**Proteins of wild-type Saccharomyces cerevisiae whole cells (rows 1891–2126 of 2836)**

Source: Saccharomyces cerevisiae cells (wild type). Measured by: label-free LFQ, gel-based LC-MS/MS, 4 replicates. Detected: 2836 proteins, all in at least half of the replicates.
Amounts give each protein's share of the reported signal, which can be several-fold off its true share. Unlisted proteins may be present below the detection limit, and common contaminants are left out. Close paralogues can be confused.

| Gene name | Protein | Abundance (ppm) | Seen in |
| --- | --- | --- | --- |
| POL12 | DNA polymerase alpha subunit B | 20 | 4/4 |
| BET4 | Geranylgeranyl transferase type-2 subunit alpha | 19 | 4/4 |
| SLK19 | Kinetochore protein SLK19 | 19 | 4/4 |
| RDL2 | Thiosulfate sulfurtransferase RDL2, mitochondrial | 19 | 4/4 |
| UTH1 | Probable secreted beta-glucosidase UTH1 | 19 | 4/4 |
| PET123 | Small ribosomal subunit protein mS26 | 19 | 4/4 |
| NAS2 | Probable 26S proteasome regulatory subunit p27 | 19 | 4/4 |
| YMR090W | UPF0659 protein YMR090W | 19 | 4/4 |
| HEM4 | Uroporphyrinogen-III synthase | 19 | 4/4 |
| SRB2 | Mediator of RNA polymerase II transcription subunit 20 | 19 | 4/4 |
| TOH1 | Probable circularly permuted 1,3-beta-glucanase YJL171C | 19 | 4/4 |
| HOS4 | Protein HOS4 | 19 | 3/4 |
| TSR4 | 20S rRNA accumulation protein 4 | 19 | 3/4 |
| YML082W | Putative cystathionine gamma-synthase YML082W | 19 | 4/4 |
| GRX8 | Glutaredoxin-8 | 19 | 4/4 |
| FPR2 | Peptidyl-prolyl cis-trans isomerase FPR2 | 19 | 4/4 |
| YGR117C | Uncharacterized protein YGR117C | 19 | 4/4 |
| AFG1 | Protein AFG1 | 19 | 4/4 |
| ISW2 | ISWI chromatin-remodeling complex ATPase ISW2 | 19 | 4/4 |
| JIP5 | WD repeat-containing protein JIP5 | 19 | 4/4 |
| COG1 | Conserved oligomeric Golgi complex subunit 1 | 19 | 4/4 |
| MGR1 | Mitochondrial inner membrane i-AAA protease supercomplex subunit MGR1 | 19 | 4/4 |
| TOR1 | Serine/threonine-protein kinase TOR1 | 19 | 4/4 |
| MRPL10 | Large ribosomal subunit protein uL15m | 19 | 4/4 |
| FAR8 | Factor arrest protein 8 | 19 | 4/4 |
| TAT1 | Valine/tyrosine/tryptophan amino-acid permease 1 | 19 | 4/4 |
| GRX5 | Monothiol glutaredoxin-5, mitochondrial | 19 | 4/4 |
| SDS24 | Protein SDS24 | 19 | 4/4 |
| FMS1 | Polyamine oxidase FMS1 | 19 | 4/4 |
| CST26 | 2-acyl-1-lysophosphatidylinositol acyltransferase | 19 | 4/4 |
| MRPL36 | Large ribosomal subunit protein bL31m | 19 | 4/4 |
| SEN54 | tRNA-splicing endonuclease subunit SEN54 | 19 | 3/4 |
| SEC15 | Exocyst complex component SEC15 | 19 | 4/4 |
| RGD1 | RHO GTPase-activating protein RGD1 | 19 | 4/4 |
| GAL11 | Mediator of RNA polymerase II transcription subunit 15 | 19 | 4/4 |
| MSL5 | Branchpoint-bridging protein | 19 | 4/4 |
| THI80 | Thiamine pyrophosphokinase | 18 | 4/4 |
| YJR142W | Uncharacterized protein YJR142W | 18 | 4/4 |
| SEC3 | Exocyst complex component SEC3 | 18 | 4/4 |
| SET5 | Histone-lysine N-methyltransferase SET5 | 18 | 4/4 |
| PAM1 | Protein PAM1 | 18 | 4/4 |
| RAV1 | Regulator of V-ATPase in vacuolar membrane protein 1 | 18 | 4/4 |
| PEX19 | Peroxisomal membrane protein import receptor PEX19 | 18 | 4/4 |
| TLG1 | t-SNARE affecting a late Golgi compartment protein 1 | 18 | 4/4 |
| MDV1 | Mitochondrial division protein 1 | 18 | 4/4 |
| DEG1 | tRNA pseudouridine(38/39) synthase | 18 | 3/4 |
| DOS2 | Protein DOS2 | 18 | 4/4 |
| TVP23 | Golgi apparatus membrane protein TVP23 | 18 | 4/4 |
| ATP11 | Protein ATP11, mitochondrial | 18 | 4/4 |
| COX20 | Cytochrome c oxidase assembly protein COX20, mitochondrial | 18 | 4/4 |
| PIK1 | Phosphatidylinositol 4-kinase PIK1 | 18 | 4/4 |
| YGR026W | Uncharacterized membrane protein YGR026W | 18 | 4/4 |
| PFD1 | Prefoldin subunit 1 | 18 | 4/4 |
| HLJ1 | Protein HLJ1 | 18 | 4/4 |
| ABZ1 | Aminodeoxychorismate synthase | 18 | 4/4 |
| SOL1 | 6-phosphogluconolactonase-like protein 1 | 18 | 4/4 |
| SGD1 | Suppressor of glycerol defect protein 1 | 18 | 4/4 |
| AIM21 | Altered inheritance of mitochondria protein 21 | 18 | 4/4 |
| MRPL49 | Large ribosomal subunit protein bL21m | 18 | 4/4 |
| DCS2 | Inactive diphosphatase DCS2 | 18 | 4/4 |
| SWI3 | SWI/SNF complex subunit SWI3 | 18 | 4/4 |
| PIN3 | [PSI+] inducibility protein 3 | 18 | 4/4 |
| EMC3 | ER membrane protein complex subunit 3 | 18 | 3/4 |
| OTU2 | OTU domain-containing protein 2 | 18 | 4/4 |
| AST1 | Protein AST1 | 18 | 4/4 |
| MCM2 | DNA replication licensing factor MCM2 | 18 | 4/4 |
| DBP7 | ATP-dependent RNA helicase DBP7 | 18 | 4/4 |
| KRE6 | Beta-glucan synthesis-associated protein KRE6 | 18 | 4/4 |
| YNL115C | Uncharacterized vacuolar membrane protein YNL115C | 18 | 4/4 |
| SPC2 | Signal peptidase complex subunit 2 | 18 | 4/4 |
| INP52 | Polyphosphatidylinositol phosphatase INP52 | 18 | 4/4 |
| FAP7 | Adenylate kinase isoenzyme 6 homolog FAP7 | 18 | 4/4 |
| PAP2 | Poly(A) RNA polymerase protein 2 | 18 | 4/4 |
| COG4 | Conserved oligomeric Golgi complex subunit 4 | 18 | 4/4 |
| SDH2 | Succinate dehydrogenase [ubiquinone] iron-sulfur subunit, mitochondrial | 18 | 4/4 |
| CUE5 | Ubiquitin-binding protein CUE5 | 18 | 4/4 |
| YDR391C | Uncharacterized protein YDR391C | 18 | 4/4 |
| AIF1 | Apoptosis-inducing factor 1 | 18 | 4/4 |
| VAC14 | Vacuole morphology and inheritance protein 14 | 18 | 4/4 |
| PGA2 | Processing of GAS1 and ALP protein 2 | 18 | 4/4 |
| GAS5 | 1,3-beta-glucanosyltransferase GAS5 | 18 | 4/4 |
| MDE1 | Methylthioribulose-1-phosphate dehydratase | 18 | 4/4 |
| KAE1 | tRNA N6-adenosine threonylcarbamoyltransferase | 17 | 4/4 |
| URK1 | Uridine kinase | 17 | 4/4 |
| ADI1 | Acireductone dioxygenase | 17 | 4/4 |
| CTK1 | CTD kinase subunit alpha | 17 | 4/4 |
| NYV1 | Vacuolar v-SNARE NYV1 | 17 | 4/4 |
| LEM3 | Phospholipid-transporting ATPase accessory subunit LEM3 | 17 | 4/4 |
| SLF1 | Protein SLF1 | 17 | 4/4 |
| BNI5 | Bud neck protein 5 | 17 | 4/4 |
| LAG1 | Ceramide synthase LAG1 | 17 | 4/4 |
| SCT1 | Glycerol-3-phosphate O-acyltransferase 1 | 17 | 4/4 |
| SEC1 | Protein transport protein SEC1 | 17 | 4/4 |
| VPS35 | Vacuolar protein sorting-associated protein 35 | 17 | 4/4 |
| NDC1 | Nucleoporin NDC1 | 17 | 4/4 |
| VPS41 | Vacuolar protein sorting-associated protein 41 | 17 | 3/4 |
| YPT6 | GTP-binding protein YPT6 | 17 | 4/4 |
| REX4 | RNA exonuclease 4 | 17 | 4/4 |
| YGL159W | Uncharacterized protein YGL159W | 17 | 4/4 |
| MLC2 | Myosin light chain 2 | 17 | 4/4 |
| RSM24 | Small ribosomal subunit protein mS35 | 17 | 4/4 |
| MRPL24 | Large ribosomal subunit protein bL28m | 17 | 4/4 |
| TIP20 | Protein transport protein TIP20 | 17 | 4/4 |
| RQC1 | Ribosome quality control complex subunit 1 | 17 | 4/4 |
| RSM19 | Small ribosomal subunit protein uS19m | 17 | 4/4 |
| RRP8 | 25S rRNA (adenine(645)-N(1))-methyltransferase | 17 | 4/4 |
| RUD3 | GRIP domain-containing protein RUD3 | 17 | 4/4 |
| PHO4 | Phosphate system positive regulatory protein PHO4 | 17 | 3/4 |
| COQ8 | Atypical kinase COQ8, mitochondrial | 17 | 4/4 |
| PHO90 | Low-affinity phosphate transporter PHO90 | 17 | 4/4 |
| YKL063C | Uncharacterized protein YKL063C | 17 | 4/4 |
| AKL1 | Serine/threonine-protein kinase AKL1 | 17 | 4/4 |
| TVP18 | Golgi apparatus membrane protein TVP18 | 17 | 4/4 |
| ATF2 | Alcohol O-acetyltransferase 2 | 17 | 4/4 |
| SKY1 | Serine/threonine-protein kinase SKY1 | 17 | 4/4 |
| MFT1 | THO complex subunit MFT1 | 17 | 4/4 |
| ALG1 | Chitobiosyldiphosphodolichol beta-mannosyltransferase | 17 | 4/4 |
| UBP10 | Ubiquitin carboxyl-terminal hydrolase 10 | 17 | 4/4 |
| ADH2 | Alcohol dehydrogenase 2 | 17 | 3/4 |
| YMR196W | Uncharacterized protein YMR196W | 17 | 4/4 |
| PRP6 | Pre-mRNA-splicing factor 6 | 17 | 4/4 |
| PEP8 | Carboxypeptidase Y-deficient protein 8 | 17 | 4/4 |
| CNB1 | Calcineurin subunit B | 17 | 4/4 |
| SFH1 | Chromatin structure-remodeling complex subunit SFH1 | 17 | 4/4 |
| MRPL38 | Large ribosomal subunit protein uL14m | 17 | 3/4 |
| GIP3 | GLC7-interacting protein 3 | 17 | 3/4 |
| ARG8 | Acetylornithine aminotransferase, mitochondrial | 17 | 4/4 |
| YCR090C | UPF0587 protein YCR090C | 17 | 4/4 |
| SUM1 | Suppressor of mar1-1 protein | 17 | 4/4 |
| BPT1 | Bile pigment transporter 1 | 17 | 4/4 |
| PIN4 | RNA-binding protein PIN4 | 17 | 4/4 |
| STB3 | Protein STB3 | 17 | 4/4 |
| NGL2 | RNA exonuclease NGL2 | 17 | 4/4 |
| PSD1 | Phosphatidylserine decarboxylase proenzyme 1, mitochondrial | 16 | 4/4 |
| SRB4 | Mediator of RNA polymerase II transcription subunit 17 | 16 | 4/4 |
| COQ11 | MIOREX complex component 2 | 16 | 4/4 |
| YOR238W | Uncharacterized protein YOR238W | 16 | 4/4 |
| PAC10 | Prefoldin subunit 3 | 16 | 4/4 |
| YGR266W | Uncharacterized protein YGR266W | 16 | 4/4 |
| PEP3 | Vacuolar membrane protein PEP3 | 16 | 4/4 |
| YBP1 | YAP1-binding protein 1 | 16 | 4/4 |
| RPP1 | Ribonuclease P/MRP protein subunit RPP1 | 16 | 4/4 |
| DET1 | Broad-range acid phosphatase DET1 | 16 | 4/4 |
| EMC10 | Endoplasmic reticulum membrane protein complex subunit 10 | 16 | 3/4 |
| GTT3 | Glutathione transferase 3 | 16 | 4/4 |
| SWP82 | SWI/SNF global transcription activator complex subunit SWP82 | 16 | 4/4 |
| ERG7 | Lanosterol synthase ERG7 | 16 | 4/4 |
| PRP8 | Pre-mRNA-splicing factor 8 | 16 | 4/4 |
| TFB1 | General transcription and DNA repair factor IIH subunit TFB1 | 16 | 4/4 |
| RRP42 | Exosome complex component RRP42 | 16 | 4/4 |
| YML131W | Uncharacterized membrane protein YML131W | 16 | 4/4 |
| DNF2 | Phospholipid-transporting ATPase DNF2 | 16 | 4/4 |
| CAB5 | Dephospho-CoA kinase CAB5 | 16 | 4/4 |
| RUB1 | NEDD8-like protein RUB1 | 16 | 4/4 |
| TAP42 | Type 2A phosphatase-associated protein 42 | 16 | 4/4 |
| RAD51 | DNA repair protein RAD51 | 16 | 4/4 |
| SCJ1 | DnaJ-related protein SCJ1 | 16 | 4/4 |
| RIB1 | GTP cyclohydrolase-2 | 16 | 4/4 |
| YDL144C | Uncharacterized protein YDL144C | 16 | 4/4 |
| BOI2 | BEM1-interacting protein 2 | 16 | 4/4 |
| SHR3 | Secretory component protein SHR3 | 16 | 4/4 |
| HSU1 | Homocysteine/cysteine synthase | 16 | 4/4 |
| RXT3 | Transcriptional regulatory protein RXT3 | 16 | 4/4 |
| MSF1 | Phenylalanine--tRNA ligase, mitochondrial | 16 | 3/4 |
| STE12 | Protein STE12 | 16 | 4/4 |
| CDC34 | Ubiquitin-conjugating enzyme E2-34 kDa | 16 | 4/4 |
| PTP1 | Tyrosine-protein phosphatase 1 | 16 | 4/4 |
| ATP12 | Protein ATP12, mitochondrial | 16 | 4/4 |
| TCD1 | tRNA threonylcarbamoyladenosine dehydratase 1 | 16 | 4/4 |
| RCN2 | Regulator of calcineurin 2 | 16 | 4/4 |
| YPL245W | Uncharacterized protein YPL245W | 16 | 4/4 |
| MRPL39 | Large ribosomal subunit protein bL33m | 15 | 3/4 |
| MRPS5 | Small ribosomal subunit protein uS5m | 15 | 4/4 |
| NUP53 | Nucleoporin NUP53 | 15 | 4/4 |
| ISC1 | Inositol phosphosphingolipids phospholipase C | 15 | 4/4 |
| SIM1 | Probable secreted beta-glucosidase SIM1 | 15 | 4/4 |
| GYP5 | GTPase-activating protein GYP5 | 15 | 4/4 |
| RNT1 | Ribonuclease 3 | 15 | 3/4 |
| RPB9 | DNA-directed RNA polymerase II subunit RPB9 | 15 | 4/4 |
| SUA7 | Transcription initiation factor IIB | 15 | 4/4 |
| BUL2 | Ubiquitin ligase-binding protein BUL2 | 15 | 4/4 |
| RAD3 | General transcription and DNA repair factor IIH helicase subunit XPD/RAD3 | 15 | 4/4 |
| BUD22 | Bud site selection protein 22 | 15 | 4/4 |
| IMP4 | U3 small nucleolar ribonucleoprotein protein IMP4 | 15 | 4/4 |
| APN1 | Apurinic-apyrimidinic endonuclease 1 | 15 | 4/4 |
| NNR2 | ATP-dependent (S)-NAD(P)H-hydrate dehydratase | 15 | 4/4 |
| TAH18 | NADPH-dependent diflavin oxidoreductase 1 | 15 | 4/4 |
| RGI1 | Respiratory growth induced protein 1 | 15 | 3/4 |
| AFG3 | Mitochondrial inner membrane m-AAA protease component YTA10 | 15 | 4/4 |
| COG5 | Conserved oligomeric Golgi complex subunit 5 | 15 | 4/4 |
| WTM2 | Transcriptional modulator WTM2 | 15 | 4/4 |
| GEA1 | ARF guanine-nucleotide exchange factor 1 | 15 | 4/4 |
| MET13 | Methylenetetrahydrofolate reductase 2 | 15 | 4/4 |
| FYV7 | rRNA-processing protein FYV7 | 15 | 4/4 |
| AIM24 | Altered inheritance of mitochondria protein 24, mitochondrial | 15 | 4/4 |
| ASG1 | Activator of stress genes 1 | 15 | 4/4 |
| MED7 | Mediator of RNA polymerase II transcription subunit 7 | 15 | 4/4 |
| SNT1 | Probable DNA-binding protein SNT1 | 15 | 4/4 |
| BIO2 | Biotin synthase, mitochondrial | 15 | 4/4 |
| MRPL16 | Large ribosomal subunit protein uL16m | 15 | 4/4 |
| TIM54 | Mitochondrial import inner membrane translocase subunit TIM54 | 15 | 4/4 |
| TOA2 | Transcription initiation factor IIA subunit 2 | 15 | 4/4 |
| YEH1 | Sterol esterase 1 | 15 | 4/4 |
| CDC31 | Cell division control protein 31 | 15 | 4/4 |
| ERP3 | Protein ERP3 | 15 | 4/4 |
| ROY1 | Non-SCF-type F-box protein ROY1 | 15 | 4/4 |
| RPH1 | DNA damage-responsive transcriptional repressor RPH1 | 15 | 3/4 |
| ANB1 | Eukaryotic translation initiation factor 5A-2 | 15 | 4/4 |
| GRH1 | GRASP65 homolog protein 1 | 15 | 4/4 |
| SMY2 | Protein SMY2 | 14 | 4/4 |
| NMA1 | Nicotinamide/nicotinic acid mononucleotide adenylyltransferase 1 | 14 | 4/4 |
| DPB3 | DNA polymerase epsilon subunit C | 14 | 4/4 |
| URE2 | Transcriptional regulator URE2 | 14 | 4/4 |
| GRX4 | Monothiol glutaredoxin-4 | 14 | 4/4 |
| CEM1 | 3-oxoacyl-[acyl-carrier-protein] synthase homolog | 14 | 4/4 |
| FMN1 | Riboflavin kinase | 14 | 4/4 |
| STT4 | Phosphatidylinositol 4-kinase STT4 | 14 | 4/4 |
| SEA4 | SEH-associated protein 4 | 14 | 4/4 |
| THG1 | tRNA(His) guanylyltransferase | 14 | 3/4 |
| IOC3 | ISWI one complex protein 3 | 14 | 4/4 |
| SOL4 | 6-phosphogluconolactonase 4 | 14 | 4/4 |
| SNC1 | Synaptobrevin homolog 1 | 14 | 4/4 |
| GLE2 | mRNA export factor GLE2 | 14 | 4/4 |
| VPS9 | Vacuolar protein sorting-associated protein 9 | 14 | 3/4 |
| MKC7 | Aspartic proteinase MKC7 | 14 | 4/4 |
| IRC22 | Increased recombination centers protein 22 | 14 | 3/4 |
| HSL7 | Protein arginine N-methyltransferase HSL7 | 14 | 4/4 |
| MRPL31 | Large ribosomal subunit protein mL60 | 14 | 4/4 |
| BOL1 | BolA-like protein 1 | 14 | 4/4 |
| SCO1 | Protein SCO1, mitochondrial | 14 | 4/4 |
| HAL5 | Serine/threonine-protein kinase HAL5 | 14 | 4/4 |
| RPC17 | DNA-directed RNA polymerase III subunit RPC9 | 14 | 4/4 |
| SNF2 | Transcription regulatory protein SNF2 | 14 | 4/4 |
| WHI4 | Protein WHI4 | 14 | 4/4 |
| NTE1 | Lysophospholipase NTE1 | 14 | 4/4 |
| MCD4 | GPI ethanolamine phosphate transferase 1 | 14 | 4/4 |